Title: Mus musculus Rpl38 – Large ribosomal subunit protein eL38 [Q9JJI8] (entries 1 to 248 of 496)

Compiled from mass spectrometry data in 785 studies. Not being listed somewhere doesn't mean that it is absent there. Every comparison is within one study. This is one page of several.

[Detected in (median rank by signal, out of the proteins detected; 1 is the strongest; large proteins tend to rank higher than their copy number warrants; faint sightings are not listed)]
* pancreatic cancer organoids | rank 7 of 5100 (1 study)
* small cell lung cancer cells | rank 33 of 5700 (1 study)
* pluripotent stem cells | rank 54 of 7000 (1 study)
* BMA3.1A7 cells | rank 50 of 5500 (1 study)
* forebrain excitatory neurons | rank 54 of 4700 (1 study)
* hematopoietic progenitor cells | rank 120 of 6600 (1 study)
* tenocytes | rank 130 of 6200 (1 study)
* cultured microglia | rank 150 of 7000 (1 study)
* Hepa 1-6 cells | rank 170 of 6100 (2 studies, 120 to 210)
* cecal submucosal edema | rank 97 of 2100 (1 study)
* J774A.1 cells | rank 170 of 5900 (1 study)
* inhibitory forebrain neurons | rank 130 of 3800 (1 study)
* CGR8 cells | rank 190 of 6000 (1 study)
* femur | rank 200 of 6200 (1 study)
* muscle stem cells | rank 190 of 5900 (2 studies, 75 to 300)
* pancreas | rank 160 of 4000 (4 studies, 47 to 450)
* Hoxb8 progenitor cells | rank 180 of 4800 (1 study)
* MEF cells | rank 180 of 5100 (1 study)
* pelvis | rank 200 of 6100 (1 study)
* calvaria | rank 180 of 4600 (1 study)
* Paneth cells (Mus musculus with Salmonella enterica) | rank 180 of 4600 (1 study)
* cancer-associated fibroblasts | rank 200 of 5500 (1 study)
* neuroblastoma tumor | rank 260 of 8200 (2 studies, 150 to 370)
* cardiac outflow tract | rank 230 of 6200 (1 study)
* neural stem cells | rank 190 of 4000 (3 studies, 130 to 520)
* immortalized bone marrow-derived macrophages | rank 200 of 4400 (5 studies, 120 to 1100)
* E0771 cells | rank 240 of 6000 (1 study)
* peritoneal macrophages | rank 260 of 6800 (1 study)
* forearm bone | rank 250 of 6400 (1 study)
* mini-oocytes | rank 240 of 6000 (1 study)
* GT1-7 cells | rank 190 of 3700 (1 study)
* Paneth cells | rank 220 of 4600 (1 study)
* pancreatic cancer cells | rank 300 of 7100 (1 study)
* large intestine | rank 330 of 7300 (1 study)
* pancreatic epithelial cells | rank 300 of 5400 (1 study)
* primary myoblasts | rank 290 of 5000 (2 studies, 120 to 470)
* bone marrow | rank 370 of 7600 (2 studies, 290 to 440)
* spinal cord macrophages | rank 390 of 8400 (1 study)
* embryonic stem cells | rank 310 of 4900 (26 studies, middle half 91 to 460)
* stomach | rank 390 of 7700 (3 studies, 370 to 420)
* BV-2 cells | rank 350 of 6000 (5 studies, 93 to 650)
* somites | rank 390 of 7500 (1 study)
* γδT17 cells | rank 350 of 6100 (1 study)
* RAW264.7 cells | rank 330 of 4900 (5 studies, 220 to 1700)
* intestinal crypts | rank 300 of 3800 (2 studies, 140 to 460)
* bone marrow inflammatory monocytes | rank 390 of 6700 (1 study)
* posterior presomitic mesoderm | rank 410 of 7400 (1 study)
* head | rank 370 of 5800 (1 study)
* embryonic fibroblasts | rank 340 of 4800 (26 studies, middle half 210 to 820)
* muscle-tendon junction | rank 290 of 3400 (1 study)
* macrophages | rank 370 of 5500 (2 studies, 300 to 430)
* activated T cells | rank 240 of 2300 (1 study)
* anterior presomitic mesoderm | rank 440 of 7500 (1 study)
* CD8+ T cells | rank 410 of 6500 (15 studies, middle half 220 to 640)
* Pfa1 embryonic fibroblasts | rank 220 of 1900 (1 study)
* thymus | rank 460 of 7800 (3 studies, 220 to 490)
* Neuro-2a cells | rank 380 of 5200 (4 studies, 69 to 600)
* cornea | rank 180 of 1100 (1 study)
* preMegE bone marrow progenitors | rank 370 of 4200 (1 study)
* spleen | rank 450 of 6300 (12 studies, middle half 270 to 940)
* leukemia stem cells | rank 450 of 6100 (2 studies, 160 to 740)
* spinal cord neural stem cells | rank 430 of 5400 (1 study)
* LSK hematopoietic stem and progenitor cells | rank 230 of 1500 (1 study)
* microglia | rank 460 of 6000 (9 studies, middle half 400 to 740)
* immortalized macrophages | rank 350 of 3400 (2 studies, 260 to 450)
* glomeruli | rank 600 of 9700 (1 study)
* hepatoma cells | rank 570 of 8600 (1 study)
* LM3 cells | rank 490 of 5800 (1 study)
* embryonic cerebral cortex | rank 510 of 6200 (2 studies, 290 to 730)
* Hoxb8-derived macrophages | rank 470 of 5100 (2 studies, 440 to 500)
* fetal liver HSPCs | rank 400 of 3800 (1 study)
* cardiac endothelial cells | rank 310 of 2100 (1 study)
* marginal zone B cells | rank 470 of 4900 (1 study)
* bone marrow-derived macrophages (Mus musculus with Mycobacterium avium) | rank 310 of 2100 (1 study)
* peritoneal exudate cells | rank 460 of 4700 (1 study)
* bone marrow pro/pre-B cells | rank 440 of 4200 (1 study)
* splenic marginal zone B cells | rank 470 of 4900 (1 study)
* dorsal root ganglion | rank 610 of 7900 (3 studies, 510 to 850)
* liver-recruited macrophages | rank 470 of 4600 (1 study)
* morula | rank 400 of 3300 (3 studies, 260 to 450)
* natural killer cells | rank 480 of 4600 (2 studies, 74 to 890)
* MIN6 cells | rank 660 of 8300 (1 study)
* gastric epithelial cells | rank 480 of 4400 (1 study)
* calvarial osteoblasts | rank 510 of 4800 (1 study)
* granulosa cells | rank 430 of 3200 (1 study)
* glomerulus | rank 490 of 4200 (5 studies, 200 to 1500)
* activated B cells | rank 670 of 7800 (2 studies, 410 to 940)
* Renca cells | rank 230 of 920 (1 study)
* blastocyst | rank 500 of 4200 (5 studies, 190 to 880)
* pancreatic islets | rank 580 of 5700 (6 studies, 300 to 1400)
* mammary tumor cells | rank 410 of 2800 (2 studies, 370 to 450)
* preCFU-E bone marrow progenitors | rank 520 of 4400 (1 study)
* cytotoxic T cells | rank 640 of 6600 (5 studies, 390 to 1100)
* Y1 cells | rank 470 of 3400 (1 study)
* lens | rank 450 of 3100 (2 studies, 430 to 480)
* osteoclasts | rank 480 of 3400 (1 study)
* Pfa1 cells | rank 520 of 4100 (1 study)
* iKras PDAC cells | rank 590 of 5100 (1 study)
* gastruloids | rank 590 of 5000 (1 study)
* NIH-3T3 cells | rank 540 of 4100 (10 studies, middle half 260 to 730)
* KP-1 cells | rank 500 of 3600 (1 study)
* CLU177 cells | rank 550 of 4100 (1 study)
* AML12 cells | rank 550 of 4100 (3 studies, 530 to 660)
* blood progenitor cells | rank 800 of 8300 (1 study)
* CT26 cells | rank 400 of 2100 (1 study)
* activated splenocytes | rank 630 of 5000 (1 study)
* skin | rank 460 of 2600 (4 studies, 290 to 640)
* neocortex | rank 660 of 5100 (1 study)
* KPK cells | rank 550 of 3700 (1 study)
* Hoxb8-derived neutrophils | rank 580 of 3900 (1 study)
* jejunum | rank 680 of 5400 (3 studies, 330 to 1100)
* midbrain | rank 660 of 5100 (1 study)
* alveolar macrophages | rank 590 of 4000 (1 study)
* gonadal adipose tissue | rank 760 of 6400 (1 study)
* 3T3-L1 adipocytes | rank 520 of 3000 (1 study)
* back skin | rank 570 of 3600 (1 study)
* kidney medullary cells | rank 620 of 4200 (1 study)
* oocytes | rank 580 of 3600 (5 studies, 140 to 1700)
* colon | rank 570 of 3300 (12 studies, middle half 440 to 660)
* paw skin | rank 820 of 6900 (2 studies, 620 to 1000)
* spleen B cells | rank 770 of 5900 (2 studies, 710 to 830)
* splenic red pulp macrophages | rank 810 of 6400 (1 study)
* gonadal white adipocytes | rank 890 of 7600 (1 study)
* retinal progenitor cells | rank 710 of 4700 (1 study)
* bEnd.3 cells | rank 760 of 5300 (2 studies, 280 to 1200)
* bone marrow-derived dendritic cells | rank 560 of 2900 (2 studies, 240 to 890)
* testis | rank 810 of 5900 (7 studies, 500 to 2200)
* kidney tubules | rank 830 of 6100 (2 studies, 670 to 980)
* astrocytes | rank 880 of 6800 (2 studies, 560 to 1200)
* T cells | rank 760 of 5100 (4 studies, 150 to 1400)
* pulmonary artery smooth muscle cells | rank 500 of 2200 (1 study)
* germinal vesicle oocytes | rank 660 of 3800 (2 studies, 640 to 680)
* mIMCD-3 cells | rank 760 of 5100 (2 studies, 540 to 990)
* intestinal epithelial cells | rank 930 of 7300 (1 study)
* epididymal white adipose tissue | rank 760 of 4800 (5 studies, 580 to 2400)
* C2C12 myotubes | rank 680 of 3800 (3 studies, 580 to 930)
* tail tendon | rank 530 of 2300 (1 study)
* spermatocytes | rank 920 of 7000 (1 study)
* small intestine | rank 860 of 6000 (2 studies, 360 to 1400)
* liver | rank 750 of 4500 (91 studies, middle half 540 to 1100)
* tendon | rank 680 of 3600 (1 study)
* soleus muscle | rank 780 of 4800 (5 studies, 420 to 1200)
* RIL-175 cells | rank 490 of 1900 (1 study)
* colon (Mus musculus with Citrobacter rodentium) | rank 780 of 4700 (1 study)
* embryo head | rank 980 of 7400 (1 study)
* hippocampal CA pyramidal cell layer | rank 700 of 3800 (1 study)
* naive CD8+ T cells | rank 790 of 4700 (2 studies, 780 to 800)
* lung adenocarcinoma cells | rank 860 of 5500 (1 study)
* TtT/GF cells | rank 520 of 2000 (1 study)
* intestine | rank 1000 of 7600 (3 studies, 440 to 1200)
* blood plasma | rank 580 of 2400 (1 study)
* intestinal organoids | rank 800 of 4600 (3 studies, 89 to 1200)
* naive CD4+ T cells | rank 570 of 2300 (2 studies, 480 to 660)
* dentate gyrus granule cell layer | rank 720 of 3700 (1 study)
* cortical neurons | rank 830 of 4900 (9 studies, middle half 740 to 1300)
* cecum | rank 780 of 4200 (1 study)
* Ba/F3 cells | rank 850 of 4900 (3 studies, 590 to 1200)
* skeletal muscle | rank 710 of 3500 (12 studies, middle half 540 to 1100)
* pre-B cells | rank 660 of 3000 (2 studies, 370 to 960)
* small intestine epithelium | rank 790 of 4200 (2 studies, 590 to 1000)
* adipose tissue | rank 990 of 6500 (1 study)
* CD4+ T cells | rank 960 of 6100 (9 studies, middle half 760 to 1700)
* B cells | rank 960 of 6000 (3 studies, 730 to 3900)
* B16-F10 cells | rank 1100 of 7400 (1 study)
* forepaw | rank 740 of 3500 (1 study)
* mast cells | rank 1000 of 6600 (1 study)
* colon crypt stem cells | rank 510 of 1600 (1 study)
* cerebellum | rank 870 of 4500 (10 studies, middle half 470 to 1400)
* T-cell blasts | rank 830 of 4100 (1 study)
* spinal cord stem cell cultures | rank 920 of 4900 (1 study)
* C2C12 cells | rank 1000 of 6100 (2 studies, 260 to 1800)
* lung fibroblasts | rank 1100 of 7100 (1 study)
* kidney | rank 940 of 5100 (24 studies, middle half 700 to 1200)
* MutuDC cells | rank 1100 of 6400 (1 study)
* bone marrow monocytes | rank 840 of 4100 (1 study)
* brainstem | rank 930 of 5000 (2 studies, 450 to 1400)
* colonic mucus | rank 520 of 1500 (1 study)
* subcutaneous white adipose tissue | rank 1100 of 6100 (3 studies, 910 to 1900)
* RAW264.7 cells (Mus musculus with Streptococcus suis) | rank 730 of 2800 (1 study)
* spermatogonia | rank 1100 of 5900 (2 studies, 550 to 1600)
* cardiomyocytes | rank 1000 of 5500 (3 studies, 520 to 1100)
* fibroblasts | rank 1100 of 6400 (2 studies, 850 to 1400)
* neural retina | rank 1100 of 6200 (2 studies, 570 to 1700)
* C2C12 myoblasts | rank 600 of 1700 (1 study)
* intestinal villus | rank 460 of 1000 (1 study)
* colon absorptive progenitor cells | rank 590 of 1600 (1 study)
* neural progenitor cells | rank 710 of 2400 (3 studies, 580 to 910)
* full-grown oocytes | rank 830 of 3200 (2 studies, 340 to 1300)
* skin fibroblasts | rank 1100 of 5400 (1 study)
* lineage-negative bone marrow cells | rank 950 of 4000 (1 study)
* suprachiasmatic nucleus | rank 580 of 1500 (1 study)
* cultured hippocampal neurons | rank 1000 of 4400 (1 study)
* gastrocnemius muscle | rank 890 of 3400 (5 studies, 420 to 930)
* hippocampal neurons | rank 1300 of 7300 (2 studies, 330 to 2300)
* 1-cell embryo | rank 600 of 1500 (1 study)
* EpH4 cells | rank 650 of 1800 (1 study)
* hepatocytes | rank 970 of 3900 (5 studies, 120 to 2100)
* intestinal crypt (Paneth cell-enriched) | rank 490 of 1000 (1 study)
* retina | rank 1000 of 4500 (11 studies, middle half 910 to 1500)
* embryo | rank 1100 of 5400 (2 studies, 750 to 1500)
* hematopoietic stem cells | rank 610 of 1500 (3 studies, 560 to 970)
* lung | rank 1100 of 5000 (19 studies, middle half 760 to 1400)
* brown adipose tissue | rank 1100 of 4600 (9 studies, middle half 910 to 1600)
* blood basophils | rank 960 of 3700 (1 study)
* peritoneal mast cells | rank 1100 of 4700 (1 study)
* reprogrammed hepatocytes | rank 980 of 3800 (1 study)
* metaphase II oocytes | rank 640 of 1600 (1 study)
* round spermatids | rank 1200 of 6100 (2 studies, 1000 to 1500)
* 8-cell embryo | rank 780 of 2400 (3 studies, 620 to 1200)
* MII oocytes | rank 1200 of 5200 (3 studies, 1000 to 1400)
* colon epithelial cells | rank 1100 of 4700 (5 studies, 770 to 2300)
* distal colon | rank 1200 of 6000 (1 study)
* thoracic aorta | rank 1400 of 7900 (1 study)
* splenic CD4+ T cells | rank 670 of 1700 (1 study)
* lung endothelial cells | rank 490 of 900 (1 study)
* AML cells | rank 1200 of 5600 (1 study)
* submandibular gland | rank 1000 of 3900 (1 study)
* heart endothelial cells | rank 470 of 820 (1 study)
* primary neurons | rank 1600 of 9200 (1 study)
* ovary | rank 1400 of 6900 (2 studies, 270 to 2500)
* bone marrow-derived macrophages | rank 980 of 3600 (13 studies, middle half 320 to 1100)
* MPC3 cells | rank 830 of 2500 (1 study)
* cortical cultures | rank 1100 of 4200 (1 study)
* brain endothelial cells | rank 1100 of 4300 (5 studies, 390 to 1500)
* spinal cord | rank 980 of 3500 (3 studies, 450 to 1900)
* primary hepatocytes | rank 1200 of 4900 (2 studies, 430 to 1900)
* proximal colon | rank 1300 of 5900 (1 study)
* kidney (Mus musculus with Mouse kidney parvovirus) | rank 770 of 2100 (1 study)
* colon secretory progenitor cells | rank 560 of 1100 (1 study)
* NCU10K cells | rank 1000 of 3600 (1 study)
* tibialis anterior muscle | rank 760 of 2000 (3 studies, 570 to 980)
* colon enterocytes | rank 670 of 1500 (1 study)
* visceral adipose tissue | rank 1400 of 6300 (2 studies, 1300 to 1500)
* cortical cultures (Mus musculus with Human alphaherpesvirus 1) | rank 1100 of 4100 (1 study)
* ileum | rank 700 of 1600 (3 studies, 380 to 970)
* hypothalamus | rank 1400 of 6000 (7 studies, 48 to 3100)
* intestinal smooth muscle | rank 550 of 960 (1 study)
* colon epithelium (Mus musculus with Citrobacter rodentium) | rank 1400 of 6300 (1 study)
* late 1-cell embryo | rank 1300 of 5200 (2 studies, 1200 to 1400)
* lens fiber cells | rank 870 of 2300 (1 study)
* cochlea | rank 700 of 1500 (1 study)
* left atrium | rank 1300 of 5300 (2 studies, 570 to 2100)
* bone marrow-derived dendritic cells (Mus musculus with Murine coronavirus) | rank 920 of 2600 (1 study)
* pericytes | rank 1300 of 5000 (1 study)
* alveolar type 2 cells | rank 1100 of 3700 (1 study)
* heart | rank 1100 of 3700 (27 studies, middle half 870 to 1600)
* quadriceps muscle | rank 1300 of 4700 (2 studies, 670 to 1900)
* skeletal muscle endothelial cells | rank 530 of 810 (1 study)